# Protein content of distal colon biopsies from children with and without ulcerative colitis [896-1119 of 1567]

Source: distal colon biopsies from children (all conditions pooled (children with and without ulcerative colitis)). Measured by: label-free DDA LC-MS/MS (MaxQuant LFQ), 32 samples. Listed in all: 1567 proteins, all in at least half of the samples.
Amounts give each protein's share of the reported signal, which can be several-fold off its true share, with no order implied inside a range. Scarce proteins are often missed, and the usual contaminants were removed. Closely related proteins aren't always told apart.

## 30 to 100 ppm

- ABCD3
- ABHD11
- ADAR
- AIMP2
- AIP
- AKR1B10
- AKR7A2
- ALDH3A2
- ALYREF
- AOC1
- AP1G1
- AP3B1
- API5
- APOH
- ARHGAP1
- ARL8A
- ASAH1
- ASL
- ATAD3A/ATAD3B
- ATP1B3
- ATP2B4
- ATP5MF
- ATP5MK
- BASP1
- BPNT1
- BTF3
- BUB3
- BZW2
- C1QC
- CAMK2D
- CAMP
- CAPN2
- CAPZA2
- CBX3
- CD14
- CD163
- CEACAM7
- CES2
- CFB
- CHCHD2/CHCHD2P9
- CHGA
- CLDN3
- CLU
- CMAS
- CMBL
- COA3
- COL18A1
- COPZ1
- COX7A2
- CPT2
- CRYZ
- CTSA
- DCTN1
- DCTN2
- DCXR
- DDAH1
- DEK
- DNAJA1
- DNAJB1
- DUT
- EHD2
- EHD4
- EIF2S1
- EIF2S2
- EIF2S3/EIF2S3B
- EIF3F
- EIF4G1
- EIF6
- EPB41L2
- EPHX1
- ERO1A
- ESYT1
- FAM120A
- FAM3D
- FBLN1
- FDPS
- FHL2
- FKBP3
- FLII
- FLNC
- G6PD
- GARS1
- GART
- GIMAP1
- GMPPA
- GNG5
- GOLM1
- GORASP2
- GPD2
- GSTM3
- H2AC6
- HARS1
- HCLS1
- HDAC1
- HDGF
- HIVEP1
- HNRNPH2
- HSDL2
- HUWE1
- IARS1
- ICAM1
- IGHV3-15
- IGKV3-15/IGKV3D-7
- ILF2
- IPO5
- ITGA1
- JAKMIP1
- KCTD12
- KNG1
- LAMA4
- LAMA5
- LAMB2
- LSM3
- LYPLA2
- MAGOHB
- MAPRE1
- MBNL1
- MCM3
- MIF
- MT-ATP8
- MYLK
- MYO6
- MYOF
- NAGK
- NCKAP1
- NDUFA10
- NDUFA6
- NDUFA7
- NDUFB4
- NDUFB7
- NDUFS6
- NDUFV1
- NID1
- NIT2
- NMES1
- NOMO2/NOMO1/NOMO3
- NOP58
- NOS2
- NPEPPS
- NSFL1C
- NUCKS1
- OCIAD1
- OCIAD2
- OLA1
- OXCT1
- PACSIN2
- PALLD
- PDLIM5
- PFKP
- PGAM5
- PGRMC2
- PKP3
- PPM1G
- PRELP
- PREP
- PRKACA
- PRPS1
- PRRC1
- PSMB1
- PSMB10
- PSMB3
- PSMC1
- PSMC4
- PSMC5
- PSMD11
- PYGL
- QARS1
- RALA
- RBBP7
- RCC2
- RCN1
- RHOG
- RNASET2
- RPA1
- RPS6KA3
- RUVBL1
- SAFB
- SAP18
- SARS1
- SCFD1
- SEC11C
- SEC13
- SEC62
- SERPINA3
- SERPINC1
- SF3B1
- SLC12A2
- SLIRP
- SNRNP70
- SNRPA
- SRC
- SRP54
- SRP68
- SRPRB
- STMN1
- SYNGR2
- TAP2
- TBCA
- TCEA1
- TES
- TFAM
- TFG
- TMED2
- TMED9
- TMEM43
- TNPO1
- TOP1
- TPD52L2
- TRAP1
- TUBA4A
- TWF1
- TXNDC17
- TXNL1
- U2AF1
- UFC1
- UQCRB
- USP14
- USP7
- VAMP3/VAMP2
- VAPB
- VAT1
- VPS4B
- VTN
- YBX1